# ZMO1957, Glycosyl transferase group 1, Zymomonas mobilis

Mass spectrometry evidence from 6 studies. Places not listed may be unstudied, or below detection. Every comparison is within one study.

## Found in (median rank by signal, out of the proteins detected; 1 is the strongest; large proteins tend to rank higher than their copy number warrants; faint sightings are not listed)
cultured cells — rank 740 of 1500 (6 studies, 620 to 840)

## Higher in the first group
cellobiose-adapted growth vs glucose growth — extracellular fraction (culture supernatant) of Zymomonas mobilis ZM4 expressing Caulobacter crescentus glycosyl hydrolase GH3 — 1.8x (n=3)

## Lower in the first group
100% hydrolysate vs minimal medium — Zymomonas mobilis ZM4 cultures grown anaerobically — 1.5x (n=3)